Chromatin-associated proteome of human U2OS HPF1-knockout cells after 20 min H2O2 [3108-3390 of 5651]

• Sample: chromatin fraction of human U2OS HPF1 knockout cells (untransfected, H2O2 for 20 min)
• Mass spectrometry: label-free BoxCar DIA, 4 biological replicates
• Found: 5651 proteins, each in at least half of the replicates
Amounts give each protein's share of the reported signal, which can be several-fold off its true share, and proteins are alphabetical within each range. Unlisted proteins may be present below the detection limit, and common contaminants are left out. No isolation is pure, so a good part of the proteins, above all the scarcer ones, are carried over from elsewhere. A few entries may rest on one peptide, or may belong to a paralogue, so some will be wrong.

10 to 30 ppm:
Gene,Known location
ABCF2,
ABRAXAS1,nucleus
ACADS,mitochondrion
ACSL1,mitochondrion and peroxisome
ACTR8,nucleus and chromosome
ADAM17,cell membrane
ADAM9,cell membrane and secreted
AGO2,cytoplasm and p-body
AIP,cytoplasm
ALDH1L2,mitochondrion
ALG11,endoplasmic reticulum
ALG9,endoplasmic reticulum
ANAPC2,
ANTXR1,cell membrane and cell projection
AP3B1,cytoplasmic vesicle and clathrin-coated vesicle membrane
APBA2,
APOO,mitochondrion and secreted
APOOL,mitochondrion
APP,cell membrane and membrane
APPL2,early endosome membrane and nucleus
ARHGAP5,cytoplasm and cell membrane
ARHGEF7,cell junction and focal adhesion
ARID5B,nucleus
ARL6IP4,nucleus and nucleolus
ARMC1,cytoplasm and mitochondrion
ARMCX2,mitochondrion
ARRB2,cytoplasm and nucleus
ATP5PF,mitochondrion
AURKA/AURKB,cytoplasm and cytoskeleton
B4GALT7,Golgi
BACH1,nucleus
BCCIP,nucleus and cytoplasm
BCHE,secreted
BCS1L,mitochondrion
BEND3,nucleus and nucleolus
BLVRB,cytoplasm
BRCC3,nucleus and cytoplasm
BRMS1L,nucleus
C6orf89,Golgi and midbody
CAD,cytoplasm and nucleus
CCN1,secreted
CDC42EP4,endomembrane system and cytoplasm
CDK5RAP3,endoplasmic reticulum and cytoplasm
CDKAL1,endoplasmic reticulum
CHMP1A,cytoplasm and endosome membrane
CHORDC1,
CHP1,nucleus and cytoplasm
CKAP2,cytoplasm and cytoskeleton
CLNS1A,cytoplasm and cytosol
CLP1,nucleus
CNOT2,cytoplasm and nucleus
CNTNAP1,membrane and cell junction
COL5A2,secreted and extracellular space
COPS4,cytoplasm and nucleus
COPS8,cytoplasm and nucleus
COPZ1,cytoplasm and Golgi
COQ8A,mitochondrion
COX7A2L,mitochondrion
CRIP2,
CRIPT,cytoplasm and synapse
CSK,cytoplasm and cell membrane
CUL4B,cytoplasm and nucleus
CUL5,nucleus
CWF19L1,
CYBRD1,cell membrane and apical cell membrane
DCTN5,cytoplasm and cytoskeleton
DCUN1D3,cell membrane and cytoplasm
DDAH2,cytoplasm and mitochondrion
DDX60L,
DHX40,
DIABLO,mitochondrion and cytoplasm
DNAJC1,endoplasmic reticulum and nucleus
DSN1,nucleus and chromosome
DUSP11,nucleus
DYNC1I2,cytoplasm and cytoskeleton
EEF1E1,cytoplasm and cytosol
EMC3,endoplasmic reticulum
EPB41L5,cytoplasm and cell junction
EPC2,nucleus
ERGIC3,endoplasmic reticulum and Golgi
ESYT2,cell membrane and endoplasmic reticulum
EXOC1,midbody and midbody ring
EXOC3,cytoplasm and perinuclear region
FADS1,endoplasmic reticulum and mitochondrion
FASTKD5,mitochondrion
FBN2,secreted and extracellular space
FGF2,secreted and nucleus
FKBP7,endoplasmic reticulum
FUT8,Golgi
FXR2,cytoplasm and cytoplasmic ribonucleoprotein granule
GAS2L1,cytoplasm and cytoskeleton
GINS3,nucleus and chromosome
GLRX5,mitochondrion
GLS2,mitochondrion
GNAO1,cell membrane and membrane
GOLGA7,Golgi
GPATCH11,chromosome and centromere
GPX1,cytoplasm and mitochondrion
GPX4,mitochondrion and cytoplasm
GRK3,postsynapse and presynapse
GSPT2,cytoplasm
GTF2A1,nucleus
GTF2H1,nucleus
HACL1,peroxisome
HES7,nucleus
HMGN3,nucleus
IGF1R,cell membrane
IL4R,cell membrane and secreted
INF2,cytoplasm and perinuclear region
INO80C,nucleus
INO80D,nucleus
IQGAP3,
IRF2BPL,nucleus
IRF3,cytoplasm and nucleus
ITGB5,cell membrane
ITPKA,cytoplasm and cytoskeleton
KALRN,cytoplasm and cytoskeleton
KAT5,nucleus and chromosome
KCT2,membrane
KCTD14,
KDM4A,nucleus
KIF16B,cytoplasm and cytoskeleton
KPNA1,cytoplasm and nucleus
LAMTOR1,lysosome and late endosome membrane
LAMTOR3,late endosome membrane
LDLR,cell membrane and membrane
LIN28B,nucleus and nucleolus
LPP,nucleus and cytoplasm
LRRC8A,cell membrane and lysosome
LSM14A,cytoplasm and p-body
LYN,cell membrane and nucleus
LYPLA1,cytoplasm and cell membrane
LYRM2,mitochondrion
LZTS3,synapse and postsynaptic density
MAN1A1,Golgi
MED26,nucleus
MED29,nucleus
MED8,nucleus
MEF2D,nucleus
METTL3,nucleus and cytoplasm
MGAT1,Golgi and cytoplasm
MGST3,mitochondrion
MLF2,cytoplasm and nucleus
MOB4,cytoplasm and perinuclear region
MPC2,mitochondrion
MRM1,mitochondrion
MRPL27,mitochondrion
MRPL28,mitochondrion
MRPL3,mitochondrion
MRPL32,mitochondrion
MRPL51,mitochondrion
MRPL9,mitochondrion
MRPS18C,mitochondrion
MSH3,
MTERF4,mitochondrion
MTIF2,mitochondrion
NAA10,cytoplasm and nucleus
NAA25,cytoplasm
NAA40,cytoplasm and nucleus
NADK2,mitochondrion
NDUFA6,mitochondrion
NDUFB1,mitochondrion
NEPRO,nucleus and nucleolus
NFYA,nucleus
NHS,apical cell membrane and cell projection
NKX2-5,nucleus
NLE1,nucleus and nucleolus
NLN,mitochondrion and cytoplasm
NME3,mitochondrion and cytoplasm
NOL12,nucleus and nucleolus
NUCB1,Golgi and cytoplasm
NUSAP1,cytoplasm and nucleus
ODR4,membrane
PAIP1,cytoplasm
PALS1,Golgi and cell membrane
PARP14,nucleus and cytoplasm
PDCD2L,
PDK3,mitochondrion
PFDN1,
PHC1,nucleus
PIGS,endoplasmic reticulum
PIN4,nucleus and nucleolus
PIP4K2C,endoplasmic reticulum and cytoplasm
PKP2,nucleus and cell junction
PMF1,nucleus and chromosome
POFUT2,endoplasmic reticulum and Golgi
POLG2,mitochondrion
POLR1H,nucleus and nucleolus
POP4,nucleus and nucleolus
POP5,nucleus and nucleolus
POT1,nucleus and chromosome
PPP2R5D,cytoplasm and nucleus
PRDM10,nucleus
PRORP,mitochondrion
PRR11,cytoplasm and nucleus
PSMB2,cytoplasm and nucleus
PSMD14,
PSME3IP1,nucleus
PTPN23,nucleus and cytoplasm
PTRH1,
PUM2,cytoplasm and cytoplasmic granule
QDPR,
RAB8A,cell membrane and Golgi
RABGGTB,
RANBP6,cytoplasm and nucleus
RBM27,cytoplasm and nucleus
RDH14,
RFLNB,cytoplasm and cytoskeleton
RIDA,cytoplasm and nucleus
RNH1,cytoplasm and nucleus
RPS24,cytoplasm and nucleus
RPUSD3,mitochondrion
RREB1,nucleus
RRM2,cytoplasm and nucleus
RTF2,chromosome
S100A11,cytoplasm and nucleus
SAMM50,mitochondrion and cytoplasm
SEC16A,endoplasmic reticulum and Golgi
SEC24B,cytoplasmic vesicle and copii-coated vesicle membrane
SEC62,endoplasmic reticulum
SEL1L,endoplasmic reticulum
SEPHS1,cell membrane and nucleus
SFXN3,mitochondrion
SH3PXD2B/SH3PXD2A,cytoplasm and cell projection
SHC1,cytoplasm and cell junction
SHROOM2,apical cell membrane and cell junction
SLC25A1,mitochondrion
SLC30A7,Golgi and cytoplasmic vesicle
SLU7,nucleus and cytoplasm
SNRNP48,nucleus
SOD2,mitochondrion
SORT1,Golgi and endosome membrane
SPC24,nucleus and chromosome
SPIN3,
SPR,cytoplasm
STK35,nucleus and nucleolus
STOM,cell membrane and cytoplasm
SUN1,nucleus
SUN2,nucleus and endosome membrane
SYNGR2,cytoplasmic vesicle membrane and cytoplasmic vesicle
SYNPO2L,cytoplasm and cytoskeleton
TAF5,nucleus
TAF9/TAF9B,nucleus
TALDO1,nucleus and cytoplasm
TAOK3,cytoplasm and cell membrane
TAX1BP3,cytoplasm and nucleus
TBCA,cytoplasm and cytoskeleton
TBL2,
TENM2,cell membrane and presynaptic cell membrane
TEX264,endoplasmic reticulum and cytoplasmic vesicle
TFB2M,mitochondrion
THAP12,
TINAGL1,secreted
TM9SF2,endosome membrane and Golgi
TMEM209,membrane and nucleus
TMUB1,membrane and postsynaptic cell membrane
TNC,secreted and extracellular space
TP53BP2,cytoplasm and perinuclear region
TRIO,cytoplasm and cell projection
TRMT61B,mitochondrion
TRNT1,mitochondrion and cytoplasm
TRPM4,cell membrane and endoplasmic reticulum
TUBB2A/TUBB2B,cytoplasm and cytoskeleton
TUBB6,cytoplasm and cytoskeleton
TUSC2,
TXNL1,cytoplasm and nucleus
UNC45A,cytoplasm and perinuclear region
UNG,mitochondrion and nucleus
USO1,cytoplasm and cytosol
USP5,cytoplasm and stress granule
USP8,cytoplasm and nucleus
USP9X,cytoplasm and cytosol
VANGL1,cell membrane
VRK2,cytoplasm and endoplasmic reticulum
WDR70,
WDR77,nucleus and cytoplasm
XPO1,cytoplasm and nucleus
YTHDF2,cytoplasm and cytosol
ZBTB10,nucleus
ZCCHC3,cytoplasm
ZDHHC5,cell membrane and synapse
ZNF581,nucleus
ZNF598,cytoplasm and cytosol